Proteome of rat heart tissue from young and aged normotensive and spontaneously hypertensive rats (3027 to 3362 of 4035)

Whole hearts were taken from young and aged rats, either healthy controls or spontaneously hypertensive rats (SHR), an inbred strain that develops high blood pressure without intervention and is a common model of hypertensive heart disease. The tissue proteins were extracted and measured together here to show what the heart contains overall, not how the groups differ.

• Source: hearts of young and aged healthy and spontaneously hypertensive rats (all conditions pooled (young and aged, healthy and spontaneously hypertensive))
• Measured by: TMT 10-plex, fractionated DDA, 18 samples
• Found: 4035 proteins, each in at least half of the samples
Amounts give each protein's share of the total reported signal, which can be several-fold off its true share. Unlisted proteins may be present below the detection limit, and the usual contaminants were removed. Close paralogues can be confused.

Rank	Id	Amount (ppm)
3027	XP_006236984.1	36
3028	XP_221359.1	36
3029	XP_006239244.1	36
3030	NP_001020887.1	36
3031	Arf6	36
3032	XP_006227845.1	36
3033	Rer1	36
3034	XP_006227808.1	36
3035	NP_001102945.1	36
3036	XP_235571.6	35
3037	XP_017444496.1	35
3038	Mat2b	35
3039	Usp2	35
3040	XP_008761192.1	35
3041	XP_006235970.1	35
3042	XP_347164.4	35
3043	Ppp1r9b	35
3044	NP_001185654.1	35
3045	Cox14	35
3046	NP_445888.1	35
3047	Q6MG12	35
3048	Tinagl1	35
3049	XP_006249389.1	35
3050	Mrps25	35
3051	NP_001014045.1	35
3052	Coq8b	35
3053	Spon1	35
3054	Lmod1	35
3055	XP_006235514.1	35
3056	NP_113950.2	35
3057	XP_017454262.1	35
3058	Dcaf8	35
3059	XP_006238185.1	35
3060	Calcoco1	35
3061	Rps24	35
3062	XP_008767562.1	35
3063	XP_008765222.2	35
3064	NP_001099180.2	35
3065	XP_017455638.1	35
3066	XP_008771892.1	35
3067	NP_114447.2	35
3068	XP_006256679.1	35
3069	Pkm	35
3070	XP_008765251.1	35
3071	XP_006246303.1	35
3072	NP_001101786.2	35
3073	Nagk	35
3074	XP_008766061.1	34
3075	XP_006255373.1	34
3076	XP_006249456.1	34
3077	XP_006253679.1	34
3078	Gnai3	34
3079	Scly	34
3080	NP_001099823.1	34
3081	XP_017448686.1	34
3082	Trappc13	34
3083	XP_006250284.1	34
3084	XP_006243394.1	34
3085	XP_006245338.1	34
3086	XP_215222.5	34
3087	Rbmx	34
3088	Nit1	34
3089	XP_017454083.1	34
3090	Myg1	34
3091	NP_001101926.3	34
3092	Ppil3	34
3093	XP_006243963.1	34
3094	XP_008762546.1	33
3095	Wbp2	33
3096	Gng11	33
3097	Nme1	33
3098	XP_017444298.1	33
3099	Rpl37	33
3100	XP_017447493.1	33
3101	Akr1e2	33
3102	NP_001008280.1	33
3103	NP_001072999.1	33
3104	XP_008762791.1	33
3105	XP_343421.3	33
3106	XP_006231387.1	33
3107	XP_006243787.1	33
3108	Pdcd4	33
3109	XP_017455426.1	33
3110	NP_001131118.1	33
3111	Sdcbp	33
3112	Ccdc91	33
3113	XP_008757781.1	33
3114	XP_008765944.2	33
3115	NP_001100091.1	32
3116	Ankrd1	32
3117	XP_006238514.1	32
3118	NP_001128202.1	32
3119	XP_008766442.1	32
3120	NP_001099298.2	32
3121	XP_006233643.1	32
3122	XP_006231897.1	32
3123	XP_006238132.1	32
3124	NP_001101122.1	32
3125	NP_001128312.1	32
3126	XP_006230961.1	32
3127	Skic8	32
3128	Gstm4	32
3129	Nup62	32
3130	XP_006247987.1	32
3131	Pip4p2	32
3132	Penk	32
3133	Tubb2b	32
3134	Pdcl	32
3135	Coq10b	32
3136	Hpcal1	32
3137	Vamp7	32
3138	Anp32e	32
3139	Rcn2	32
3140	XP_006237735.1	32
3141	Ufm1	32
3142	XP_017448218.1	32
3143	XP_008770705.1	32
3144	NP_001162031.1	32
3145	NP_001102259.2	32
3146	Rwdd4	32
3147	Xpnpep3	31
3148	Pip4k2c	31
3149	NP_062082.1	31
3150	XP_003750818.1	31
3151	NP_001102322.1	31
3152	NP_001101587.1	31
3153	Ntaq1	31
3154	NP_001099492.1	31
3155	Tor1aip1	31
3156	NP_001099967.1	31
3157	XP_001078224.2	31
3158	NP_001009625.1	31
3159	XP_017456738.1	31
3160	Pxmp2	31
3161	XP_003749457.1	31
3162	Esam	31
3163	XP_344707.1	31
3164	XP_003751840.2	31
3165	NP_001017487.1	31
3166	XP_017453709.1	31
3167	NP_446262.3	31
3168	XP_017457213.1	31
3169	XP_017444360.1	31
3170	XP_006236367.1	31
3171	Trmu	31
3172	Arsb	30
3173	XP_017457768.1	30
3174	XP_008761944.1	30
3175	Ddx21	30
3176	Efhd2	30
3177	XP_006240809.1	30
3178	XP_006245400.1	30
3179	Chchd4	30
3180	NP_001108513.2	30
3181	XP_006236926.1	30
3182	NP_001162615.1	30
3183	XP_002729438.2	30
3184	XP_006245308.1	30
3185	XP_006233602.1	30
3186	Ampd3	30
3187	XP_006240523.1	30
3188	XP_008768097.1	30
3189	XP_006255344.1	30
3190	Ripor2	30
3191	XP_006236503.1	30
3192	Cdc73	30
3193	Sra1	30
3194	Pip4k2b	30
3195	Rraga	30
3196	XP_017446139.1	30
3197	XP_017457404.1	30
3198	Bhmt	30
3199	NP_001156625.1	30
3200	XP_017457372.1	30
3201	Emd	30
3202	XP_017450504.1	29
3203	Acta1	29
3204	Nop58	29
3205	Rnf185	29
3206	Enoph1	29
3207	XP_003751730.1	29
3208	NP_001100896.1	29
3209	NP_001100143.1	29
3210	XP_006248324.1	29
3211	XP_006237209.1	29
3212	XP_017444476.1	29
3213	NP_062156.2	29
3214	Tomm40l	29
3215	Dnajc10	29
3216	XP_006249190.1	29
3217	XP_006240026.1	29
3218	XP_008759436.1	29
3219	XP_008769035.1	29
3220	Atp5mk	29
3221	Ppp2r5b	29
3222	NP_001120919.1	29
3223	NP_001100227.1	29
3224	Fmod	29
3225	Lxn	29
3226	XP_006254454.1	29
3227	XP_006242033.1	29
3228	NP_001128222.1	29
3229	Chpt1	29
3230	NP_001099230.2	29
3231	Gnaq	29
3232	Sh3gl1	29
3233	XP_006239449.1	29
3234	NP_001099350.1	29
3235	Apoc2	28
3236	Pex6	28
3237	XP_006253608.1	28
3238	NP_077814.2	28
3239	Vti1a	28
3240	Pef1	28
3241	NP_001100998.1	28
3242	NP_001014020.2	28
3243	NP_001100560.1	28
3244	Babam1	28
3245	XP_017455990.1	28
3246	Atp2b2	28
3247	Rap2b	28
3248	XP_003749764.1	28
3249	XP_017446203.1	28
3250	NP_001009275.1	28
3251	Chkb	28
3252	Ftl1	28
3253	XP_002729245.1	28
3254	Tmed2	28
3255	XP_006231274.1	28
3256	Atg3	28
3257	Bin3	28
3258	XP_017456472.1	28
3259	XP_017457096.1	28
3260	XP_006255098.1	28
3261	XP_006242245.1	28
3262	Rabep1	28
3263	XP_006235190.1	27
3264	XP_006228472.1	27
3265	Gtf2a2	27
3266	Lrrc4b	27
3267	NP_001029300.2	27
3268	NP_001099572.1	27
3269	XP_006232068.1	27
3270	XP_003750984.1	27
3271	NP_001099965.1	27
3272	XP_017450025.1	27
3273	XP_006238797.1	27
3274	XP_008770903.1	27
3275	Mrs2	27
3276	NP_001099225.2	27
3277	Cxadr	27
3278	XP_006234636.1	27
3279	XP_006248276.1	27
3280	NP_001128433.1	27
3281	Emc10	27
3282	XP_006234844.1	27
3283	XP_017452890.1	27
3284	Stx7	27
3285	NP_001099543.1	27
3286	Sparc	26
3287	NP_001295168.1	26
3288	XP_006237925.1	26
3289	NP_071990.2	26
3290	Hexb	26
3291	XP_017457369.1	26
3292	NP_113912.1	26
3293	NP_062215.1	26
3294	NP_001099493.2	26
3295	NP_001128182.1	26
3296	XP_006255464.1	26
3297	XP_017444718.1	26
3298	XP_006231909.1	26
3299	Hacl1	26
3300	Ctbp2	26
3301	Hspbp1	26
3302	XP_006234900.1	26
3303	Apom	26
3304	NP_742029.3	26
3305	Eif6	26
3306	Nubp1	26
3307	Ptdss2	26
3308	C1qb	26
3309	Acbd6	26
3310	XP_006241947.1	26
3311	NP_001102690.1	25
3312	XP_006239506.1	25
3313	Ppp1r14a	25
3314	XP_008768679.1	25
3315	NP_001121022.1	25
3316	XP_006227708.1	25
3317	NP_001094117.1	25
3318	NP_058772.2	25
3319	NP_001099627.1	25
3320	XP_006241071.1	25
3321	NP_001099928.1	25
3322	Retreg1	25
3323	NP_001032748.1	25
3324	Hopx	25
3325	NP_001094193.1	25
3326	Dab2	25
3327	Pigs	25
3328	Csk	25
3329	Pgrmc1	25
3330	Cst3	25
3331	NP_001099313.1	25
3332	XP_006240412.1	25
3333	Slc29a1	25
3334	Clcc1	25
3335	XP_006244668.1	25
3336	XP_017444659.1	25
3337	Inpp5j	25
3338	XP_006256632.1	25
3339	XP_017447698.1	25
3340	Zfand6	25
3341	Vac14	25
3342	XP_008770901.1	25
3343	NP_001101511.1	25
3344	XP_006246778.1	24
3345	XP_017451087.1	24
3346	Snx1	24
3347	NP_001100535.1	24
3348	Chmp3	24
3349	XP_006233031.1	24
3350	NP_001101752.1	24
3351	Gnpat	24
3352	XP_006246838.1	24
3353	XP_008760867.1	24
3354	XP_006238637.1	24
3355	XP_017454672.1	24
3356	Arhgap17	24
3357	XP_008759913.1	24
3358	NP_001008890.1	24
3359	Tsnax	24
3360	NP_001102803.1	24
3361	Timm23	24
3362	Necap2	24